== Q6PIU9 (Uncharacterized protein FLJ45252 homolog) in Mus musculus ==

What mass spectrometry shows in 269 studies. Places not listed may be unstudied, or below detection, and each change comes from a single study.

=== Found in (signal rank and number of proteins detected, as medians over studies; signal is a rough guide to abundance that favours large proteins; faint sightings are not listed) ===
- skin fibroblasts [#1100 of 5400 (1 study)]
- B16 cells [#1200 of 5600 (1 study)]
- spleen T cells [#1000 of 3300 (1 study)]
- glomeruli [#1800 of 9700 (1 study)]
- pancreatic islets [#1500 of 7000 (2 studies, 1400 to 1600)]
- natural killer cells [#1300 of 4600 (1 study)]
- calvaria [#1300 of 4600 (1 study)]
- glomerulus [#1600 of 6300 (3 studies, 1600 to 2600)]
- thymus [#1800 of 7800 (3 studies, 1500 to 2900)]
- T cells [#1700 of 6100 (3 studies, 1700 to 3200)]
- induced regulatory T cells [#1300 of 3800 (1 study)]
- spinal cord stem cell cultures [#1900 of 7700 (1 study)]
- CD4+ T cells [#1700 of 5900 (6 studies, 1300 to 3100)]
- splenic CD4+ T cells [#970 of 1700 (1 study)]
- naive CD4+ T cells [#1300 of 3100 (3 studies, 700 to 1400)]
- cytotoxic T cells [#1900 of 6600 (5 studies, 1500 to 2700)]
- calvarial osteoblasts [#1700 of 4800 (1 study)]
- neural stem cells [#2000 of 6500 (2 studies, 1600 to 2300)]
- NCU10K cells [#1500 of 3600 (1 study)]
- podocytes [#2100 of 7400 (1 study)]
- CD8+ T cells [#2000 of 6600 (9 studies, middle half 1400 to 2500)]
- cardiac outflow tract [#2000 of 6200 (1 study)]
- naive CD8+ T cells [#1700 of 4700 (2 studies)]
- tenocytes [#2000 of 6200 (1 study)]
- pancreas [#2200 of 7400 (2 studies, 2100 to 2300)]
- B16-F10 cells [#2200 of 7400 (1 study)]
- muscle stem cells [#2000 of 5900 (2 studies, 1400 to 2700)]
- pancreatic cancer organoids [#1900 of 5100 (1 study)]
- liver endothelial cells [#1700 of 4100 (1 study)]
- C2C12 cells [#2300 of 7200 (1 study)]
- lung adenocarcinoma cells [#2100 of 5500 (1 study)]
- liver sinusoidal endothelial cells [#2300 of 6500 (1 study)]
- posterior presomitic mesoderm [#2500 of 7400 (1 study)]
- cultured microglia [#2400 of 7000 (1 study)]
- 3T3-L1 adipocytes [#1600 of 3000 (1 study)]
- anterior presomitic mesoderm [#2500 of 7500 (1 study)]
- spinal cord neural stem cells [#2200 of 5400 (1 study)]
- sublingual gland [#1800 of 3900 (1 study)]
- bone marrow-derived macrophages [#2200 of 5700 (6 studies, 1700 to 3700)]
- somites [#2600 of 7500 (1 study)]
- activated CD4+ T cells [#2100 of 4800 (1 study)]
- small cell lung cancer cells [#2300 of 5700 (1 study)]
- Th2 cells [#2600 of 7200 (1 study)]
- Th17 cells [#1700 of 3100 (1 study)]
- bEnd.3 cells [#2200 of 5300 (2 studies, 1500 to 3000)]
- lung [#2500 of 6300 (11 studies, middle half 2300 to 2900)]
- brain endothelial cells [#2300 of 5500 (3 studies, 2000 to 2500)]
- reprogrammed hepatocytes [#1900 of 3800 (1 study)]
- MH22a cells [#2500 of 6300 (1 study)]
- peritoneal macrophages [#2600 of 6800 (1 study)]
- hepatocytes [#2800 of 7600 (3 studies, 2100 to 5200)]
- immortalized bone marrow-derived macrophages [#2100 of 3900 (4 studies, 1900 to 2600)]
- sciatic nerve [#2100 of 3900 (2 studies, 1600 to 2500)]
- NIH-3T3 cells [#2500 of 5700 (3 studies, 2200 to 2500)]
- heart left ventricle [#2300 of 4700 (2 studies, 2100 to 2500)]
- spleen [#2800 of 6600 (5 studies, 1800 to 4000)]
- LM3 cells [#2600 of 5800 (1 study)]
- B cells [#2600 of 6000 (1 study)]
- peritoneal exudate cells [#2400 of 4700 (1 study)]
- cancer-associated fibroblasts [#2600 of 5500 (1 study)]
- LLC cells [#2600 of 5500 (1 study)]
- submandibular gland [#2100 of 3900 (1 study)]
- spleen B cells [#2700 of 5900 (2 studies, 2600 to 2700)]
- CLU177 cells [#2200 of 4100 (1 study)]
- activated splenocytes [#2500 of 5000 (1 study)]
- embryonic fibroblasts [#2800 of 5900 (18 studies, middle half 2000 to 2900)]
- stomach [#3200 of 7700 (2 studies, 2900 to 3500)]
- left ventricle [#2500 of 5000 (2 studies, 2400 to 2700)]
- lymph node T cells [#3000 of 7000 (1 study)]
- preMegE bone marrow progenitors [#2400 of 4200 (1 study)]
- BMA3.1A7 cells [#2700 of 5500 (1 study)]
- fibroblasts [#2600 of 4800 (1 study)]
- BV-2 cells [#3100 of 7100 (2 studies, 2300 to 4000)]
- subcutaneous white adipose tissue [#2900 of 6100 (3 studies, 2800 to 4000)]
- embryo head [#3200 of 7400 (1 study)]
- spermatocytes [#3100 of 7000 (1 study)]
- lung tumor [#2700 of 5000 (2 studies, 2300 to 3000)]
- diaphragm [#3000 of 6100 (1 study)]
- Paneth cells (Mus musculus with Salmonella enterica) [#2600 of 4600 (1 study)]
- heart [#2400 of 4200 (10 studies, middle half 1600 to 2600)]
- skeletal muscle [#2700 of 5200 (2 studies, 2600 to 2900)]
- subcutaneous adipose tissue [#3600 of 8700 (1 study)]
- activated B cells [#3400 of 7800 (2 studies)]
- gastric epithelial cells [#2600 of 4400 (1 study)]
- microglia [#3200 of 7000 (5 studies, 2300 to 4400)]
- lens [#2200 of 3200 (1 study)]
- aorta [#2700 of 4800 (1 study)]
- visceral adipose tissue [#3100 of 6400 (2 studies, 2600 to 3700)]
- primary hepatocytes [#2800 of 4900 (2 studies, 2300 to 3200)]
- embryonic cerebral cortex [#3100 of 6200 (2 studies, 3000 to 3200)]
- osteoclasts [#2300 of 3400 (1 study)]
- epididymal white adipose tissue [#3100 of 6100 (2 studies, 3000 to 3100)]
- retina [#3200 of 6500 (4 studies, 1900 to 4400)]
- lineage-negative bone marrow cells [#2500 of 4000 (1 study)]
- cecum [#2600 of 4200 (1 study)]
- bone marrow pro/pre-B cells [#2600 of 4200 (1 study)]
- marginal zone B cells [#2800 of 4900 (1 study)]
- Paneth cells [#2700 of 4600 (1 study)]
- splenic marginal zone B cells [#2800 of 4900 (1 study)]
- tendon [#2400 of 3600 (1 study)]
- brown adipose tissue [#3100 of 6000 (4 studies, 2700 to 3500)]
- J774A.1 cells [#3100 of 5900 (1 study)]
- kidney [#3100 of 5900 (8 studies, middle half 2200 to 3400)]
- pericytes [#2900 of 5000 (1 study)]
- Hepa 1-6 cells [#3600 of 7800 (1 study)]
- lung neutrophils [#2600 of 3800 (1 study)]
- neocortex [#3000 of 5100 (1 study)]
- dentate gyrus [#2900 of 4700 (1 study)]
- lung fibroblasts [#3500 of 7100 (1 study)]
- large intestine [#3600 of 7300 (1 study)]
- kidney tubules [#3300 of 6100 (2 studies, 2800 to 3800)]
- embryonic stem cells [#3200 of 5600 (13 studies, middle half 3100 to 4000)]
- iKras PDAC cells [#3000 of 5100 (1 study)]
- preCFU-E bone marrow progenitors [#2800 of 4400 (1 study)]
- Pfa1 cells [#2700 of 4100 (1 study)]
- Hoxb8-derived macrophages [#2800 of 4300 (1 study)]
- peritoneal mast cells [#3000 of 4700 (1 study)]
- gonadal adipose tissue [#3500 of 6400 (1 study)]
- T-cell blasts [#2800 of 4100 (1 study)]
- RAW264.7 cells [#3500 of 6200 (1 study)]
- spermatogonia [#3800 of 7300 (1 study)]
- MutuDC cells [#3600 of 6400 (1 study)]
- kidney glomerulus [#4200 of 8800 (1 study)]
- colon epithelium (Mus musculus with Citrobacter rodentium) [#3600 of 6300 (1 study)]
- forebrain [#3900 of 7600 (1 study)]
- head [#3500 of 5800 (1 study)]
- CGR8 cells [#3600 of 6000 (1 study)]
- blood progenitor cells [#4200 of 8300 (1 study)]
- embryo [#3500 of 5700 (1 study)]
- liver [#3500 of 5700 (25 studies, middle half 3100 to 3900)]
- mIMCD-3 cells [#3400 of 5100 (2 studies, 3000 to 3700)]
- soleus muscle [#3300 of 4800 (1 study)]
- round spermatids [#3700 of 6100 (2 studies, 3400 to 4000)]
- colon epithelial cells [#3900 of 6800 (3 studies, 2100 to 4700)]
- brain [#4400 of 8400 (4 studies, 3500 to 6200)]
- Ba/F3 cells [#3600 of 5700 (1 study)]
- splenic red pulp macrophages [#3900 of 6400 (1 study)]
- ovary [#3700 of 5900 (1 study)]
- testis [#4200 of 7200 (2 studies, 3400 to 5000)]
- spinal cord macrophages [#4700 of 8400 (1 study)]
- colon [#4300 of 6800 (2 studies, 3400 to 5200)]
- hypothalamus [#4400 of 7100 (2 studies, 3900 to 4900)]
- hippocampus [#4300 of 6600 (4 studies, 3100 to 4400)]
- cortical astrocytes [#4200 of 6500 (1 study)]
- pelvis [#4100 of 6100 (1 study)]
- bone marrow [#4200 of 6200 (1 study)]
- cerebellum [#4400 of 7000 (2 studies, 4300 to 4600)]
- femur [#4200 of 6200 (1 study)]
- E0771 cells [#4200 of 6000 (1 study)]
- distal colon [#4200 of 6000 (1 study)]
- neural retina [#4300 of 6200 (2 studies, 3600 to 5000)]
- intestinal epithelial cells [#4600 of 7300 (1 study)]
- cerebral cortex [#4700 of 6800 (2 studies, 4300 to 5000)]
- bone marrow inflammatory monocytes [#4600 of 6700 (1 study)]

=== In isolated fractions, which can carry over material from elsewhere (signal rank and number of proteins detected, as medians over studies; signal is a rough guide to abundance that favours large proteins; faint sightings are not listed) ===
- dental epithelium, nucleus [#590 of 2000 (1 study)]
- inferior colliculus, synaptosome-enriched P2 fraction [#1200 of 4700 (1 study)]
- C2C12 cells, cytoplasm [#1600 of 6900 (1 study)]

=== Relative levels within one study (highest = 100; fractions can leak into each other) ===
- thymus 100, spleen 47
- BV-2 cells 100, cultured microglia 81, microglia 26
- kidney 100, liver 55, brain 45
- kidney 100, lung 56, stomach 48, gonadal adipose tissue 47, down to brain 25

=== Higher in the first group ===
- activated vs naive, in primary B cells from mouse lymph nodes: 1.5× (n=3)
- 8 weeks high-fat diet vs 8 weeks regular chow, in epididymal visceral white adipose tissue of mice: 7.1× (n=5)
- 4 weeks high-fat diet then 4 weeks chow vs 8 weeks regular chow, in epididymal visceral white adipose tissue of mice: 3.6× (n=5)
- Lrrc58 siRNA B vs scramble siRNA, in primary hepatocytes isolated from mouse liver, cultured: 1.5× (n=5)
- hepatocyte Tsc1 knockout with RagA GTP vs wild type, in livers of adult female mice after 24 h fasting: 1.4× (n=4)
- hepatocyte-specific Atg7 knockout vs control, in cytoplasmic fraction of livers from 3-month-old C57BL/6 mice: 3.3×
- hepatocyte Atg7 knockout with p62 S351A vs control, in cytoplasmic fraction of livers from 3-month-old C57BL/6 mice: 3×

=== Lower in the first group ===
- anti-IgM (40 h) vs naive, in B cells purified from lymph nodes of adult C57BL/6 mice: 1.5× (n=3)
- anti-IgM + anti-CD40 (40 h) vs naive, in B cells purified from lymph nodes of adult C57BL/6 mice: 1.7× (n=3)
- anti-IgM + anti-CD40 + IL-4 (40 h) vs naive, in B cells purified from lymph nodes of adult C57BL/6 mice: 1.8× (n=3)
- anti-IgM + IL-4 (40 h) vs naive, in B cells purified from lymph nodes of adult C57BL/6 mice: 1.6× (n=3)
- methyl beta-cyclodextrin (6 h) vs vehicle, in membrane fraction of bone marrow cells from INR leukemic mice cultured ex vivo: 1.7× (n=3)
- CRM12 C. rodentium-attached cells (6 dpi) vs uninfected, in EpCAM+ colonic epithelial cells sorted from distal colon of C57BL/6 mice: 1.3× (n=3)
- CYLD-deficient vs wild-type, day 3 of reprogramming, in mouse embryonic fibroblasts and early iPSC colonies during reprogramming with Yamanaka factors: 1.6× (n=3)
- CYLD-deficient vs wild-type, day 4 of reprogramming, in mouse embryonic fibroblasts and early iPSC colonies during reprogramming with Yamanaka factors: 2.9× (n=3)
- day 3 vs day 0 of reprogramming, wild-type, in mouse embryonic fibroblasts and early iPSC colonies during reprogramming with Yamanaka factors: 1.6× (n=3)
- 72 h of epiblast-like cell induction vs untreated, in mouse embryonic stem cells (E14TG2a) differentiated towards epiblast-like cells: 1.8× (n=4)
- Ssbp1 knockout vs control, in ultrapure mitochondria isolated from hearts of 17-week-old mice: 1.6× (n=5)
- K6W-Ub transgenic vs wild type, at postnatal day 1, in whole lenses of postnatal day 1 C57BL/6J mice: 1.4× (n=3)
- Slc6a6 (TauT) knockout vs wild type, in Lin-negative leukemia stem cells sorted from spleens of leukemic mice: 2.2× (n=5)
- osmotic stress (sucrose 450 mosm/L, 24 h) vs control medium, both mock transfected, in mouse embryonic fibroblast (MEF) cells: 2.5× (n=5)
- osmotic stress (sucrose 450 mosm/L, 24 h) vs control medium, both Bpgm knockdown, in mouse embryonic fibroblast (MEF) cells: 3× (n=5)
- 24 h activation with anti-CD3/CD28 vs resting, young mice, in naive CD4+ T cells purified from spleens of mice: 2.3× (n=3)
- E15.5 vs E14, in neocortex lysate of CD-1 mice: 1.6× (n=3)

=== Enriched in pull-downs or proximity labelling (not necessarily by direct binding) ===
- astrocyte TurboID pull-down vs tdTomato control pull-down, both PBS-injected, in streptavidin pull-downs of biotinylated proteins from cortex of adult mice with astrocyte-specific AAV expression: 9.7× (n=3)
- astrocyte TurboID pull-down vs tdTomato control pull-down, both LPS-injected, in streptavidin pull-downs of biotinylated proteins from cortex of adult mice with astrocyte-specific AAV expression: 15× (n=3)
- TurboID-expressing cells vs untransduced cells, both with biotin and PBS, in streptavidin pull-downs of biotinylated proteins from BV-2 mouse microglia expressing TurboID alone vs streptavidin pull-downs of biotinylated proteins from untransduced BV-2 mouse microglia: quantified only in TurboID PBS (n=3)
- BirA*-LPP proximity labelling vs BirA* alone, in streptavidin pull-downs of biotinylated proteins from mouse im-PSC-C2 pancreatic fibroblasts: 5.7× (n=3)
- BirA*-TRIP6 proximity labelling vs BirA* alone, in streptavidin pull-downs of biotinylated proteins from mouse im-PSC-C2 pancreatic fibroblasts: 2.8× (n=3)
- BirA*-zyxin proximity labelling vs BirA* control, in streptavidin pull-downs of biotinylated proteins from mouse im-PSC-C2 pancreatic fibroblasts: 3.7× (n=3)
- STAT1-BirA* vs BirA*-NLS control, untreated, in streptavidin BioID pull-downs from doxycycline-induced BirA* fusion-expressing mouse RAW 264.7 macrophages: 2.4× (n=3)
- CD5 pull-down from wild-type vs Cd5-knockout thymocytes, both pervanadate-treated, in anti-CD5 pull-downs from mouse thymocytes: 2.1× (n=8)

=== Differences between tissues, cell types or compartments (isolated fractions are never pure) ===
- isolated brain endothelial cells vs full brain tissue, in Mus musculus: 3.1× higher (n=4)
- kidney vs brain, in Mus musculus: 2.2× higher (n=2)
- thymus vs spleen, in Mus musculus: 1.8× higher (n=3)

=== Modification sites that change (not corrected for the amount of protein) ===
- S115 phosphorylation (Q6PIU9): BCNU and auranofin (2 h) vs untreated, both stimulated with insulin, in 3T3-L1 adipocytes differentiated in culture from fibroblasts: 1.8× higher (n=4)
- S115 phosphorylation (Q6PIU9): 4OHT induction of cRAF-ErT2 (2 h) vs non-induced, both with DMSO, in Erk1-knockout, Erk2-null mouse embryonic stem cells expressing analogue-sensitive Erk2 Q103A and inducible cRAF-ErT2: 7.1× higher (n=3)
- S115 phosphorylation (Q6PIU9): 1-NM-PP1 vs DMSO pretreatment, both with 4OHT induction, in Erk1-knockout, Erk2-null mouse embryonic stem cells expressing analogue-sensitive Erk2 Q103A and inducible cRAF-ErT2: 3.5× lower (n=3)
- S115 phosphorylation (Q6PIU9): 32 °C vs 37 °C, both in 350 mOsm/l medium, in quiescent primary lung fibroblasts from mice, grown to confluence in culture: 1.6× lower (n=2)
- S174 phosphorylation (Q6PIU9): BVD-523 vs no inhibitor, Erk1 R84S, day 3, in mouse NIH3T3 cell clones stably expressing human Erk1: 1.9× lower (n=3)
- S248 phosphorylation (Q6PIU9): insulin stimulation vs no insulin, both untreated, in 3T3-L1 adipocytes differentiated in culture from fibroblasts: quantified only in control insulin (n=4)
- Y291 phosphotyrosine (Q6PIU9): Fgfr2 lacking exon 18 vs full-length Fgfr2, in mouse NMuMG mammary epithelial cells stably expressing the indicated construct: 2.1× lower (n=3)